Letm1, Mitochondrial proton/calcium exchanger protein in Mus musculus [Q9Z2I0] (entries 1 to 241 of 483)

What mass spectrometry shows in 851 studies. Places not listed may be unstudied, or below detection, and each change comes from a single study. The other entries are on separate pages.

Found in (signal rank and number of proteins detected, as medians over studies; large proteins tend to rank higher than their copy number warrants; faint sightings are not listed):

* colon epithelium (Mus musculus with Citrobacter rodentium)	no. 89 of 6300 (1 study)
* diaphragm	no. 200 of 6100 (1 study)
* colon epithelial cells	no. 190 of 4700 (5 studies, 160 to 1000)
* gastric epithelial cells	no. 220 of 4400 (1 study)
* brown adipose tissue	no. 230 of 3800 (12 studies, middle half 170 to 280)
* heart infarct border zone	no. 220 of 2900 (1 study)
* intestinal epithelial cells	no. 380 of 7300 (1 study)
* intestinal villus	no. 160 of 1000 (1 study)
* sperm	no. 340 of 4200 (3 studies, 210 to 1300)
* mixed forebrain culture	no. 320 of 3300 (1 study)
* brain endothelial cells	no. 370 of 4300 (5 studies, 240 to 710)
* left ventricle	no. 390 of 4700 (6 studies, 200 to 630)
* adipose tissue	no. 460 of 6500 (1 study)
* small intestine epithelium	no. 380 of 4200 (2 studies, 360 to 400)
* hippocampal slice culture	no. 250 of 1800 (1 study)
* cultured hippocampal neurons	no. 400 of 4400 (1 study)
* thalamus	no. 430 of 5200 (2 studies, 410 to 450)
* cardiomyocytes	no. 240 of 1600 (4 studies, 170 to 520)
* forebrain	no. 420 of 4700 (2 studies, 270 to 560)
* colon enterocytes	no. 240 of 1500 (1 study)
* heart	no. 360 of 3300 (39 studies, middle half 280 to 460)
* right ventricle	no. 440 of 4800 (4 studies, 290 to 650)
* prefrontal cortex	no. 470 of 5600 (4 studies, 160 to 770)
* proximal colon	no. 490 of 5900 (1 study)
* intestinal smooth muscle	no. 200 of 960 (1 study)
* muscle	no. 380 of 3500 (3 studies, 240 to 540)
* ventral tegmental area	no. 380 of 3200 (1 study)
* B16-F10 cells	no. 580 of 7400 (1 study)
* kidney	no. 460 of 4600 (29 studies, middle half 250 to 640)
* mini-oocytes	no. 530 of 6000 (1 study)
* left atrium	no. 500 of 5300 (2 studies, 360 to 630)
* late 2-cell embryo	no. 500 of 5200 (2 studies, 400 to 600)
* submandibular gland	no. 440 of 3900 (1 study)
* heart left ventricle	no. 360 of 2500 (8 studies, middle half 260 to 400)
* primary neurons	no. 690 of 9200 (1 study)
* B16 cells	no. 540 of 5600 (1 study)
* colon absorptive progenitor cells	no. 300 of 1600 (1 study)
* NSC-34 cells	no. 590 of 6300 (1 study)
* distal colon	no. 580 of 6000 (1 study)
* Purkinje cells	no. 390 of 2600 (1 study)
* ML-1 cells	no. 640 of 7000 (1 study)
* right atrium	no. 570 of 5500 (2 studies, 400 to 730)
* late 1-cell embryo	no. 560 of 5200 (2 studies, 450 to 670)
* spleen B cells	no. 600 of 5900 (2 studies, 540 to 660)
* cortical neurons (Mus musculus with West Nile virus)	no. 550 of 4800 (1 study)
* striatum	no. 540 of 4600 (10 studies, middle half 440 to 650)
* pancreas	no. 670 of 7000 (3 studies, 640 to 1400)
* hepatocytes	no. 510 of 3900 (5 studies, 200 to 960)
* cortex	no. 470 of 3400 (4 studies, 400 to 980)
* colon crypt stem cells	no. 320 of 1600 (1 study)
* corpus callosum	no. 580 of 5100 (2 studies, 500 to 660)
* spermatogonia	no. 630 of 5900 (2 studies, 270 to 990)
* LM3 cells	no. 640 of 5800 (1 study)
* primary hepatocytes	no. 600 of 4900 (2 studies, 420 to 780)
* cerebral cortex	no. 570 of 4400 (16 studies, middle half 500 to 780)
* skeletal muscle fibers	no. 300 of 1200 (2 studies, 290 to 310)
* brain	no. 580 of 4400 (46 studies, middle half 310 to 970)
* kidney tubules	no. 690 of 6100 (2 studies, 610 to 770)
* intestinal crypt (Paneth cell-enriched)	no. 280 of 1000 (1 study)
* hypothalamus	no. 640 of 5000 (8 studies, middle half 480 to 740)
* soleus muscle	no. 530 of 3500 (8 studies, middle half 420 to 710)
* T cells	no. 720 of 6100 (3 studies, 400 to 2500)
* hippocampus	no. 590 of 4100 (47 studies, middle half 450 to 760)
* Y1 cells	no. 540 of 3400 (1 study)
* lymph node T cells	no. 780 of 7000 (1 study)
* intestinal crypts	no. 570 of 3800 (2 studies, 300 to 840)
* cecum	no. 620 of 4200 (1 study)
* small intestine	no. 710 of 5200 (3 studies, 440 to 2100)
* MII oocytes	no. 610 of 3800 (4 studies, 380 to 690)
* intestinal organoids	no. 670 of 4600 (3 studies, 520 to 1100)
* fibroblasts	no. 800 of 6400 (2 studies, 730 to 860)
* LLC cells	no. 740 of 5500 (1 study)
* activated B cells	no. 890 of 7800 (2 studies, 760 to 1000)
* podocytes	no. 750 of 5500 (2 studies, 540 to 960)
* liver	no. 680 of 4500 (94 studies, middle half 470 to 940)
* osteoclasts	no. 600 of 3400 (1 study)
* B cells	no. 800 of 6000 (3 studies, 640 to 1500)
* alveolar type 2 cells	no. 630 of 3700 (1 study)
* glomerular endothelial cells	no. 650 of 4000 (1 study)
* mesangial cells	no. 620 of 3500 (1 study)
* colon secretory progenitor cells	no. 350 of 1100 (1 study)
* gonadal white adipocytes	no. 920 of 7600 (1 study)
* full-grown oocytes	no. 600 of 3200 (2 studies, 520 to 670)
* cortical cultures	no. 700 of 4200 (1 study)
* cortico-hippocampal neurons	no. 670 of 3800 (1 study)
* extensor digitorum longus muscle	no. 630 of 3400 (2 studies, 400 to 860)
* pancreatic islets	no. 840 of 5700 (6 studies, 690 to 1700)
* cortical cultures (Mus musculus with Human alphaherpesvirus 1)	no. 710 of 4100 (1 study)
* ventral mesencephalon	no. 430 of 1500 (1 study)
* caudate putamen	no. 430 of 1500 (1 study)
* medial forebrain bundle	no. 440 of 1500 (1 study)
* sublingual gland	no. 710 of 3900 (1 study)
* thoracic aorta	no. 770 of 4400 (2 studies, 230 to 1300)
* germinal vesicle oocytes	no. 710 of 3800 (2 studies, 660 to 760)
* frontal cortex	no. 760 of 4200 (3 studies, 710 to 780)
* nucleus accumbens	no. 480 of 1700 (4 studies, 400 to 790)
* astrocytes	no. 970 of 6800 (2 studies, 690 to 1200)
* embryo head	no. 1000 of 7400 (1 study)
* skeletal muscle	no. 670 of 3300 (15 studies, middle half 490 to 940)
* blood progenitor cells	no. 1100 of 8300 (1 study)
* spinal cord neural stem cells	no. 870 of 5400 (1 study)
* spermatocytes	no. 1000 of 7000 (1 study)
* naive CD4+ T cells	no. 710 of 3500 (4 studies, 550 to 2100)
* forebrain excitatory neurons	no. 840 of 4700 (1 study)
* blastocyst	no. 790 of 4200 (5 studies, 690 to 1000)
* olfactory bulb	no. 740 of 3600 (3 studies, 580 to 840)
* glomeruli	no. 1200 of 9700 (1 study)
* cerebellum	no. 730 of 3400 (13 studies, middle half 600 to 1100)
* medial prefrontal cortex	no. 620 of 2400 (1 study)
* 3T3-L1 adipocytes	no. 690 of 3000 (1 study)
* KP-1 cells	no. 760 of 3600 (1 study)
* activated CD4+ T cells	no. 870 of 4600 (2 studies, 820 to 920)
* brainstem	no. 910 of 5000 (2 studies, 750 to 1100)
* peritoneal exudate cells	no. 900 of 4700 (1 study)
* cecal submucosal edema	no. 590 of 2100 (1 study)
* tendon	no. 720 of 3000 (2 studies, 78 to 1400)
* colon tuft cells	no. 380 of 830 (1 study)
* motor cortex	no. 600 of 2100 (1 study)
* liver-recruited macrophages	no. 900 of 4600 (1 study)
* peritoneal mast cells	no. 910 of 4700 (1 study)
* circle of Willis	no. 850 of 4000 (1 study)
* aortic root	no. 670 of 2400 (1 study)
* liver endothelial cells	no. 870 of 4100 (1 study)
* flexor digitorum brevis muscle	no. 560 of 1700 (1 study)
* colon	no. 790 of 3300 (12 studies, middle half 540 to 890)
* hippocampal CA pyramidal cell layer	no. 840 of 3800 (1 study)
* spinal cord macrophages	no. 1300 of 8400 (1 study)
* cortical neurons	no. 970 of 4900 (9 studies, middle half 530 to 1500)
* 8-cell embryo	no. 610 of 1900 (4 studies, 590 to 780)
* lung fibroblasts	no. 1200 of 7100 (1 study)
* kidney medullary cells	no. 910 of 4200 (1 study)
* bEnd.3 cells	no. 1000 of 5300 (2 studies, 690 to 1400)
* gastrocnemius muscle	no. 820 of 3400 (5 studies, 760 to 1100)
* stomach	no. 1200 of 7700 (3 studies, 710 to 2200)
* Neuro-2a cells	no. 1000 of 5200 (4 studies, 560 to 1200)
* pancreatic cancer cells	no. 1200 of 7100 (1 study)
* spinal cord	no. 820 of 3300 (5 studies, 610 to 2100)
* immortalized macrophages	no. 1000 of 4900 (1 study)
* tibialis anterior muscle	no. 730 of 2500 (2 studies, 550 to 920)
* Hoxb8-derived macrophages	no. 1100 of 5100 (2 studies, 770 to 1300)
* oocytes	no. 780 of 2800 (6 studies, 260 to 1400)
* NCU10K cells	no. 880 of 3600 (1 study)
* kidney glomerulus	no. 1400 of 8800 (1 study)
* embryo	no. 1100 of 5400 (2 studies, 740 to 1400)
* lymph node fibroblastic reticular cells	no. 780 of 2800 (1 study)
* dorsal root ganglion	no. 1300 of 7900 (3 studies, 420 to 1400)
* naive CD8+ T cells	no. 1000 of 4700 (2 studies, 620 to 1400)
* suprachiasmatic nucleus	no. 580 of 1500 (1 study)
* epididymal white adipose tissue	no. 1000 of 4800 (5 studies, 560 to 1300)
* rectus femoris muscle	no. 780 of 2700 (1 study)
* jejunum	no. 1000 of 4500 (4 studies, 400 to 1300)
* kidney cortex	no. 630 of 1700 (2 studies, 410 to 850)
* lung tumor	no. 1100 of 5000 (2 studies, 910 to 1200)
* dentate gyrus	no. 940 of 3800 (2 studies, 290 to 1600)
* paw skin	no. 1300 of 6900 (2 studies, 1200 to 1400)
* oocytes and preimplantation embryos	no. 800 of 2600 (1 study)
* cerebral microvessels	no. 750 of 2300 (1 study)
* large intestine	no. 1300 of 7300 (1 study)
* spleen	no. 1200 of 6300 (12 studies, middle half 940 to 1700)
* cancer-associated fibroblasts	no. 1200 of 5500 (1 study)
* hematopoietic progenitor cells	no. 1300 of 6600 (1 study)
* 1-cell embryo	no. 700 of 2000 (2 studies, 620 to 780)
* 4-cell embryo	no. 650 of 1700 (4 studies, 510 to 680)
* hepatoma cells	no. 1500 of 8600 (1 study)
* bone marrow-derived dendritic cells (Mus musculus with Murine coronavirus)	no. 800 of 2600 (1 study)
* NIH-3T3 cells	no. 1100 of 4900 (7 studies, 780 to 2500)
* lacrimal gland	no. 610 of 1500 (1 study)
* morula	no. 780 of 2400 (4 studies, 640 to 1500)
* splenic red pulp macrophages	no. 1300 of 6400 (1 study)
* intestine	no. 1200 of 6000 (4 studies, 800 to 1800)
* 2-cell embryo	no. 690 of 1800 (2 studies, 580 to 790)
* EpH4 cells	no. 680 of 1800 (1 study)
* lung	no. 1200 of 5400 (20 studies, middle half 870 to 1500)
* dentate gyrus granule cell layer	no. 1000 of 3700 (1 study)
* gastruloids	no. 1200 of 5000 (1 study)
* activated splenocytes	no. 1200 of 5000 (1 study)
* preosteoclasts	no. 1200 of 5600 (1 study)
* lung adenocarcinoma cells	no. 1200 of 5500 (1 study)
* N9 microglia	no. 1300 of 6300 (1 study)
* hippocampal neurons	no. 1400 of 7300 (2 studies, 1000 to 1800)
* trachea	no. 600 of 1300 (1 study)
* alveolar macrophages	no. 1100 of 4000 (1 study)
* thymus	no. 1500 of 7800 (3 studies, 950 to 2000)
* Pfa1 cells	no. 1100 of 4100 (1 study)
* cortical astrocytes	no. 1400 of 6500 (1 study)
* bone marrow pro/pre-B cells	no. 1100 of 4200 (1 study)
* muscle-tendon junction	no. 1000 of 3400 (1 study)
* quadriceps muscle	no. 960 of 3100 (3 studies, 400 to 1800)
* kidney (Mus musculus with Mouse kidney parvovirus)	no. 790 of 2100 (1 study)
* MutuDC cells	no. 1400 of 6400 (1 study)
* E0771 cells	no. 1300 of 6000 (1 study)
* ovary	no. 1400 of 6900 (2 studies, 910 to 2000)
* pulmonary artery smooth muscle cells	no. 830 of 2200 (1 study)
* bone marrow monocytes	no. 1100 of 4100 (1 study)
* macrophages	no. 1300 of 5500 (2 studies, 920 to 1700)
* gonadal white adipose tissue	no. 580 of 1000 (1 study)
* marginal zone B cells	no. 1200 of 4900 (1 study)
* splenic marginal zone B cells	no. 1200 of 4900 (1 study)
* KPK cells	no. 1100 of 3700 (1 study)
* CLU177 cells	no. 1200 of 4100 (1 study)
* CD8+ T cells	no. 1500 of 6500 (14 studies, middle half 1000 to 1700)
* RAW264.7 cells	no. 1300 of 5100 (4 studies, 1200 to 1700)
* embryonic cerebral cortex	no. 1400 of 6200 (2 studies, 1300 to 1500)
* preMegE bone marrow progenitors	no. 1200 of 4200 (1 study)
* triceps brachii muscle	no. 810 of 2000 (1 study)
* preCFU-E bone marrow progenitors	no. 1200 of 4400 (1 study)
* ileum	no. 730 of 1600 (3 studies, 610 to 770)
* MIN6 cells	no. 1400 of 5600 (2 studies, 1300 to 1500)
* Hoxb8 progenitor cells	no. 1300 of 4800 (1 study)
* aortic arch	no. 830 of 1900 (2 studies, 670 to 1000)
* colonic mucus	no. 740 of 1500 (1 study)
* J774A.1 cells	no. 1500 of 5900 (1 study)
* back skin	no. 1100 of 3600 (1 study)
* primary myoblasts	no. 1400 of 5000 (2 studies, 690 to 2000)
* aorta	no. 1200 of 4000 (4 studies, 780 to 1300)
* AML cells	no. 1400 of 5600 (1 study)
* blood basophils	no. 1200 of 3700 (1 study)
* bone marrow-derived dendritic cells	no. 1000 of 2900 (2 studies, 650 to 1500)
* superior mesenteric artery	no. 980 of 2400 (1 study)
* forepaw	no. 1200 of 3500 (1 study)
* gonadal adipose tissue	no. 1600 of 6400 (1 study)
* microglia	no. 1500 of 6000 (9 studies, middle half 1300 to 1700)
* MH22a cells	no. 1600 of 6300 (1 study)
* cytotoxic T cells	no. 1600 of 6600 (5 studies, 1200 to 2100)
* blood myeloid cells	no. 1600 of 6000 (1 study)
* bone marrow inflammatory monocytes	no. 1600 of 6700 (1 study)
* Hoxb8-derived neutrophils	no. 1300 of 3900 (1 study)
* leukemia stem cells	no. 1600 of 6100 (2 studies, 1400 to 1700)
* subcutaneous white adipose tissue	no. 1600 of 6100 (3 studies, 1300 to 1900)
* embryonic fibroblasts	no. 1400 of 5000 (25 studies, middle half 1300 to 1800)
* tenocytes	no. 1600 of 6200 (1 study)
* liver sinusoidal endothelial cells	no. 1700 of 6500 (1 study)
* GT1-7 cells	no. 1300 of 3700 (1 study)
* bone marrow-derived macrophages	no. 1500 of 5100 (11 studies, middle half 1000 to 1600)
* Th2 cells	no. 1800 of 7200 (2 studies, 820 to 2700)
* colon (Mus musculus with Citrobacter rodentium)	no. 1400 of 4700 (1 study)
* metaphase II oocytes	no. 850 of 1600 (1 study)
* splenic CD4+ T cells	no. 870 of 1700 (1 study)
* γδT17 cells	no. 1600 of 6100 (1 study)
* CD4+ T cells	no. 1600 of 6100 (9 studies, middle half 660 to 2300)
* natural killer cells	no. 1400 of 4600 (2 studies, 960 to 1900)